SUGT1 – SGT1, suppressor of G2 allele of SKP1 (S. cerevisiae), Equus caballus [A0A9L0TD53]

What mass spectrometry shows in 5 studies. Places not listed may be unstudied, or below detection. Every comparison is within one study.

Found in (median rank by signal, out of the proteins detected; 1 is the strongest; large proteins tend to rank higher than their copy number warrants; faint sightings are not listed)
myofibroblasts [rank 740 of 3200 (1 study)]
right ventricle [rank 1300 of 4600 (1 study)]
left atrium [rank 1200 of 3100 (3 studies, 1000 to 1600)]
left ventricle [rank 1500 of 3600 (2 studies, 1300 to 1700)]
right atrium [rank 1600 of 3900 (2 studies, 1300 to 1800)]
superficial digital flexor tendon [rank 3000 of 4600 (1 study)]